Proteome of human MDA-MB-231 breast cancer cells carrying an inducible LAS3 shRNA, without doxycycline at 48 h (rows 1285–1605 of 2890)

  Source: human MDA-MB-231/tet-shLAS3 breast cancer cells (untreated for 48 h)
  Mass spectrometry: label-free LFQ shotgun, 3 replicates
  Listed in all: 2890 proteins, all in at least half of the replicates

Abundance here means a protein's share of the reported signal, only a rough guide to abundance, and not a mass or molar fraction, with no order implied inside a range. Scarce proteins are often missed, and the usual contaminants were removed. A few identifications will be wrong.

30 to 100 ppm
gene,protein
ABCD3,ATP-binding cassette sub-family D member 3
ABCF3,ATP-binding cassette sub-family F member 3
ABHD10,"Palmitoyl-protein thioesterase ABHD10, mitochondrial"
ABI1,Abl interactor 1
ACADVL,"Very long-chain specific acyl-CoA dehydrogenase, mitochondrial"
ACSL3,Fatty acid CoA ligase Acsl3
ACSL5,Long-chain-fatty-acid--CoA ligase 5
ADI1,Acireductone dioxygenase
AGR2,Anterior gradient protein 2 homolog
AIMP2,Aminoacyl tRNA synthase complex-interacting multifunctional protein 2
AKR1A1,Aldo-keto reductase family 1 member A1
ALCAM,CD166 antigen
ALG2,"Alpha-1,3/1,6-mannosyltransferase ALG2"
ANKHD1,Ankyrin repeat and KH domain-containing protein 1
ANKRD17,Ankyrin repeat domain-containing protein 17
ANP32E,Acidic leucine-rich nuclear phosphoprotein 32 family member E
AP2A2,AP-2 complex subunit alpha-2
APEH,Acylamino-acid-releasing enzyme
APRT,Adenine phosphoribosyltransferase
ARFIP2,Arfaptin-2
ARHGAP17,Rho GTPase-activating protein 17
ARID1A,AT-rich interactive domain-containing protein 1A
ARL6IP5,PRA1 family protein 3
ASPH,Aspartyl/asparaginyl beta-hydroxylase
ATG3,Ubiquitin-like-conjugating enzyme ATG3
ATOX1,Copper transport protein ATOX1
ATP5PB,"ATP synthase peripheral stalk subunit b, mitochondrial"
ATP6V1A,V-type proton ATPase catalytic subunit A
ATP6V1G1,V-type proton ATPase subunit G 1
ATXN10,Ataxin-10
BAX,Apoptosis regulator BAX
BCAR3,Breast cancer anti-estrogen resistance protein 3
BLVRA,Biliverdin reductase A
BTF3L4,Transcription factor BTF3 homolog 4
CALB2,Calretinin
CAP2,Adenylyl cyclase-associated protein 2
CARHSP1,Calcium-regulated heat-stable protein 1
CAVIN2,Caveolae-associated protein 2
CBX5,Chromobox protein homolog 5
CCAR1,Cell division cycle and apoptosis regulator protein 1
CD2AP,CD2-associated protein
CD9,CD9 antigen
CDC20,Cell division cycle protein 20 homolog
CDKN2AIP,CDKN2A-interacting protein
CEP170,Centrosomal protein of 170 kDa
CHCHD2/CHCHD2P9,Coiled-coil-helix-coiled-coil-helix domain-containing protein 2
CHP1,Calcineurin B homologous protein 1
CHTOP,Chromatin target of PRMT1 protein
CIP2A,Protein CIP2A
CKS2,Cyclin-dependent kinases regulatory subunit 2
CLPTM1,Putative lipid scramblase CLPTM1
CLTB,Clathrin light chain B
CLUH,Clustered mitochondria protein homolog
CMBL,Carboxymethylenebutenolidase homolog
CNOT1,CCR4-NOT transcription complex subunit 1
CNPY2,Protein canopy homolog 2
COLGALT1,Procollagen galactosyltransferase 1
COPG2,Coatomer subunit gamma-2
COPS8,COP9 signalosome complex subunit 8
COX5B,"Cytochrome c oxidase subunit 5B, mitochondrial"
CPSF2,Cleavage and polyadenylation specificity factor subunit 2
CPSF7,Cleavage and polyadenylation specificity factor subunit 7
CRKL,Crk-like protein
CRTAP,Cartilage-associated protein
CSTF3,Cleavage stimulation factor subunit 3
CTNNBL1,Beta-catenin-like protein 1
CYC1,"Cytochrome c1, heme protein, mitochondrial"
CYFIP1,Cytoplasmic FMR1-interacting protein 1
CZIB,CXXC motif containing zinc binding protein
DCK,Deoxycytidine kinase
DCTD,Deoxycytidylate deaminase
DECR1,"2,4-dienoyl-CoA reductase [(3E)-enoyl-CoA-producing], mitochondrial"
DENR,Density-regulated protein
DHX29,ATP-dependent RNA helicase DHX29
DIDO1,Death-inducer obliterator 1
DLGAP5,Disks large-associated protein 5
DNAJA2,DnaJ homolog subfamily A member 2
DNAJB1,DnaJ homolog subfamily B member 1
DNMBP,Dynamin-binding protein
DPP3,Dipeptidyl peptidase 3
DPP9,Dipeptidyl peptidase 9
DYNLT3,Dynein light chain Tctex-type 3
EBNA1BP2,Probable rRNA-processing protein EBP2
ECE1,Endothelin-converting enzyme 1
EDC4,Enhancer of mRNA-decapping protein 4
EIF1AX/EIF1AY,"Eukaryotic translation initiation factor 1A, X-chromosomal"
EIF2AK2,"Interferon-induced, double-stranded RNA-activated protein kinase"
EIF2B3,Translation initiation factor eIF2B subunit gamma
EIF2B4,Translation initiation factor eIF2B subunit delta
EIF2B5,Translation initiation factor eIF2B subunit epsilon
EMC2,ER membrane protein complex subunit 2
EMD,Emerin
ERLIN1,Erlin-1
ERLIN2,Erlin-2
ETHE1,"Persulfide dioxygenase ETHE1, mitochondrial"
EXOSC2,Exosome complex component RRP4
EXOSC4,Exosome complex component RRP41
FHL2,Four and a half LIM domains protein 2
FLOT2,Flotillin-2
FNBP1,Formin-binding protein 1
FOSL1,Fos-related antigen 1
GALNT2,Polypeptide N-acetylgalactosaminyltransferase 2
GAPVD1,GTPase-activating protein and VPS9 domain-containing protein 1
GAR1,H/ACA ribonucleoprotein complex subunit 1
GCLM,Glutamate--cysteine ligase regulatory subunit
GFUS,GDP-L-fucose synthase
GIPC1,PDZ domain-containing protein GIPC1
GNA11,Guanine nucleotide-binding protein subunit alpha-11
GNL3,Guanine nucleotide-binding protein-like 3
GNPDA1,Glucosamine-6-phosphate deaminase 1
GOLGA4,Golgin subfamily A member 4
GRB2,Growth factor receptor-bound protein 2
GRHPR,Glyoxylate reductase/hydroxypyruvate reductase
GSPT2,Eukaryotic peptide chain release factor GTP-binding subunit ERF3B
GTPBP4,GTP-binding protein 4
HCFC1,Host cell factor 1
HERC4,Probable E3 ubiquitin-protein ligase HERC4
HEXIM1,Protein HEXIM1
HGS,Hepatocyte growth factor-regulated tyrosine kinase substrate
HINT2,Adenosine 5'-monophosphoramidase HINT2
HK2,Hexokinase-2
HMOX2,Heme oxygenase 2
HNRNPLL,Heterogeneous nuclear ribonucleoprotein L-like
HRAS/NRAS,GTPase HRas
HSD17B12,Very-long-chain 3-oxoacyl-CoA reductase
HSPBP1,Hsp70-binding protein 1
IDH1,Isocitrate dehydrogenase [NADP] cytoplasmic
IDH3A,"Isocitrate dehydrogenase [NAD] subunit alpha, mitochondrial"
IFT25,Intraflagellar transport protein 25 homolog
IGF2BP3,Insulin-like growth factor 2 mRNA-binding protein 3
IGFBP7,Insulin-like growth factor-binding protein 7
IMUP,Immortalization up-regulated protein
ISG15,Ubiquitin-like protein ISG15
ITPA,Inosine triphosphate pyrophosphatase
KPNA6/KPNA5,Importin subunit alpha-7
KRI1,Protein KRI1 homolog
LAMP1,Lysosome-associated membrane glycoprotein 1
LBR,Delta(14)-sterol reductase LBR
LGALS3BP,Galectin-3-binding protein
LMAN2,Vesicular integral-membrane protein VIP36
LNPEP,Leucyl-cystinyl aminopeptidase
LPXN,Leupaxin
LRPAP1,Alpha-2-macroglobulin receptor-associated protein
LSS,Lanosterol synthase
MAP1LC3B/MAP1LC3B2,Microtubule-associated protein 1 light chain 3 beta
MAP2K2,Dual specificity mitogen-activated protein kinase kinase 2
MAPK14,Mitogen-activated protein kinase 14
MCFD2,Multiple coagulation factor deficiency protein 2
MCMBP,Mini-chromosome maintenance complex-binding protein
METAP1,Methionine aminopeptidase 1
MICAL2,[F-actin]-monooxygenase MICAL2
MID1,E3 ubiquitin-protein ligase Midline-1
MRPL18,Large ribosomal subunit protein uL18m
MSH6,DNA mismatch repair protein Msh6
MTCH2,Mitochondrial carrier homolog 2
MYCBP,c-Myc-binding protein
MYH14,Myosin-14
MYL9,Myosin regulatory light polypeptide 9
MYO1B,Unconventional myosin-Ib
MYO5A,Unconventional myosin-Va
NAA25,"N-alpha-acetyltransferase 25, NatB auxiliary subunit"
NAA50,N-alpha-acetyltransferase 50
NAT10,RNA cytidine acetyltransferase
NCBP1,Nuclear cap-binding protein subunit 1
NCOA5,Nuclear receptor coactivator 5
NEDD8,Ubiquitin-like protein NEDD8
NES,Nestin
NEU1,Sialidase-1
NHLRC2,NHL repeat-containing protein 2
NLE1,Notchless protein homolog 1
NQO2,Ribosyldihydronicotinamide dehydrogenase [quinone]
NUCB2,Nucleobindin-2
NUDT21,Cleavage and polyadenylation specificity factor subunit 5
NUP107,Nuclear pore complex protein Nup107
NUP133,Nuclear pore complex protein Nup133
NUP205,Nuclear pore complex protein Nup205
NUP50,Nuclear pore complex protein Nup50
NUP54,Nucleoporin p54
NUP85,Nuclear pore complex protein Nup85
NUP93,Nuclear pore complex protein Nup93
NUP98,Nuclear pore complex protein Nup98-Nup96
NXN,Nucleoredoxin
OGA,Protein O-GlcNAcase
OSBP,Oxysterol-binding protein 1
OSBPL8,Oxysterol-binding protein-related protein 8
PALM2AKAP2,PALM2-AKAP2 fusion protein
PAPSS1,Bifunctional 3'-phosphoadenosine 5'-phosphosulfate synthase 1
PCNP,PEST proteolytic signal-containing nuclear protein
PCYOX1,Prenylcysteine oxidase 1
PDCD10,Programmed cell death protein 10
PDCD6,Programmed cell death protein 6
PDE12,"2',5'-phosphodiesterase 12"
PDE6D,"Retinal rod rhodopsin-sensitive cGMP 3',5'-cyclic phosphodiesterase subunit delta"
PDLIM4,PDZ and LIM domain protein 4
PDXK,Pyridoxal kinase
PFDN1,Prefoldin subunit 1
PGAM5,"Serine/threonine-protein phosphatase PGAM5, mitochondrial"
PHAX,Phosphorylated adapter RNA export protein
PHF5A,PHD finger-like domain-containing protein 5A
PHF6,PHD finger protein 6
PLOD3,Multifunctional procollagen lysine hydroxylase and glycosyltransferase LH3
POLR2B,DNA-directed RNA polymerase II subunit RPB2
PPIL1,Peptidyl-prolyl cis-trans isomerase-like 1
PRP4K,Serine/threonine-protein kinase PRP4 homolog
PRPF3,U4/U6 small nuclear ribonucleoprotein Prp3
PRPF40A,Pre-mRNA-processing factor 40 homolog A
PRPS2,Ribose-phosphate pyrophosphokinase 2
PSMB7,Proteasome subunit beta type-7
PSMF1,Proteasome inhibitor PI31 subunit
PTPN11,Tyrosine-protein phosphatase non-receptor type 11
PTPN12,Tyrosine-protein phosphatase non-receptor type 12
PUM3,Pumilio homolog 3
PYCR1,"Pyrroline-5-carboxylate reductase 1, mitochondrial"
QDPR,Dihydropteridine reductase
RAB3GAP1,Rab3 GTPase-activating protein catalytic subunit
RAB3GAP2,Rab3 GTPase-activating protein non-catalytic subunit
RAC2,Ras-related C3 botulinum toxin substrate 2
RAP2B,Ras-related protein Rap-2b
RASA1,Ras GTPase-activating protein 1
RBM12,RNA-binding protein 12
RBM17,Splicing factor 45
RCN2,Reticulocalbin-2
RECQL,ATP-dependent DNA helicase Q1
REEP5,Receptor expression-enhancing protein 5
RFC2,Replication factor C subunit 2
RFC3,Replication factor C subunit 3
RFC4,Replication factor C subunit 4
RGS10,Regulator of G-protein signaling 10
RIPK1,Receptor-interacting serine/threonine-protein kinase 1
RNF40,E3 ubiquitin-protein ligase BRE1B
RPA2,Replication protein A 32 kDa subunit
RPS6KA3,Ribosomal protein S6 kinase alpha-3
RRAS,Ras-related protein R-Ras
RRM1,Ribonucleoside-diphosphate reductase large subunit
RRM2,Ribonucleoside-diphosphate reductase subunit M2
RRP9,U3 small nucleolar RNA-interacting protein 2
SACM1L,Phosphatidylinositol-3-phosphatase SAC1
SAMD9,Sterile alpha motif domain-containing protein 9
SCAMP1,Secretory carrier-associated membrane protein 1
SEC24D,Protein transport protein Sec24D
SEC61A1,Protein transport protein Sec61 subunit alpha isoform 1
SEC63,Translocation protein SEC63 homolog
SEH1L,Nucleoporin SEH1
SEL1L,Protein sel-1 homolog 1
SF3A2,Splicing factor 3A subunit 2
SFXN1,Sideroflexin-1
SFXN3,Sideroflexin-3
SH3GLB2,Endophilin-B2
SH3KBP1,SH3 domain-containing kinase-binding protein 1
SLC25A13,"Electrogenic aspartate/glutamate antiporter SLC25A13, mitochondrial"
SLC29A1,Equilibrative nucleoside transporter 1
SLTM,SAFB-like transcription modulator
SMARCC2,SWI/SNF complex subunit SMARCC2
SMU1,WD40 repeat-containing protein SMU1
SNRPG/SNRPGP15,Small nuclear ribonucleoprotein G
SNX1,Sorting nexin-1
SNX2,Sorting nexin-2
SON,Protein SON
SQOR,"Sulfide:quinone oxidoreductase, mitochondrial"
SRP54,Signal recognition particle subunit SRP54
SRSF11,Serine/arginine-rich splicing factor 11
STAM,Signal transducing adapter molecule 1
STK10,Serine/threonine-protein kinase 10
STXBP1,Syntaxin-binding protein 1
SUCLG1,"Succinate--CoA ligase [ADP/GDP-forming] subunit alpha, mitochondrial"
SUMO1,Small ubiquitin-related modifier 1
SURF4,Surfeit locus protein 4
SYNE2,Nesprin-2
SYPL1,Synaptophysin-like protein 1
TACO1,Translational activator of cytochrome c oxidase 1
TIMM44,Mitochondrial import inner membrane translocase subunit TIM44
TIMM8A,Mitochondrial import inner membrane translocase subunit Tim8 A
TIMM9,Mitochondrial import inner membrane translocase subunit Tim9
TM9SF2,Transmembrane 9 superfamily member 2
TMCO1,Calcium load-activated calcium channel
TMEM109,Voltage-gated monoatomic cation channel TMEM109
TMEM33,Transmembrane protein 33
TNKS1BP1,182 kDa tankyrase-1-binding protein
TOMM22,Mitochondrial import receptor subunit TOM22 homolog
TPP2,Tripeptidyl-peptidase 2
TPX2,Targeting protein for Xklp2
TRIP10,Cdc42-interacting protein 4
TRIP11,Thyroid receptor-interacting protein 11
TRIR,Telomerase RNA component interacting RNase
TRMT10C,tRNA methyltransferase 10 homolog C
TSR1,Pre-rRNA-processing protein TSR1 homolog
TUBA4A,Tubulin alpha-4A chain
TUBG1/TUBG2,Tubulin gamma-1 chain
TUBGCP2,Gamma-tubulin complex component 2
TXNDC12,Thioredoxin domain-containing protein 12
UBA3,NEDD8-activating enzyme E1 catalytic subunit
UBE2A,Ubiquitin-conjugating enzyme E2 A
UBE2S,Ubiquitin-conjugating enzyme E2 S
UBTF,Nucleolar transcription factor 1
UFD1,Ubiquitin recognition factor in ER-associated degradation protein 1
UGGT1,UDP-glucose:glycoprotein glucosyltransferase 1
UMPS,Uridine 5'-monophosphate synthase
UQCRB,Cytochrome b-c1 complex subunit 7
URB1,Nucleolar pre-ribosomal-associated protein 1
USP15,Ubiquitin carboxyl-terminal hydrolase 15
USP7,Ubiquitin carboxyl-terminal hydrolase 7
VAC14,Protein VAC14 homolog
VBP1,Prefoldin subunit 3
VPS26A,Vacuolar protein sorting-associated protein 26A
WBP11,WW domain-binding protein 11
WBP2,WW domain-binding protein 2
WDHD1,WD repeat and HMG-box DNA-binding protein 1
WDR43,WD repeat-containing protein 43
WDR5,WD repeat-containing protein 5
WDR82,WD repeat-containing protein 82
XPO5,Exportin-5
XPOT,Exportin-T
XRN1,5'-3' exoribonuclease 1
YTHDF2,YTH domain-containing family protein 2
ZC3H14,Zinc finger CCCH domain-containing protein 14
ZC3H15,Zinc finger CCCH domain-containing protein 15
ZNF207,BUB3-interacting and GLEBS motif-containing protein ZNF207
ZNF326,DBIRD complex subunit ZNF326
ZNRD2,Protein ZNRD2
ZPR1,Zinc finger protein ZPR1
ZRANB2,Zinc finger Ran-binding domain-containing protein 2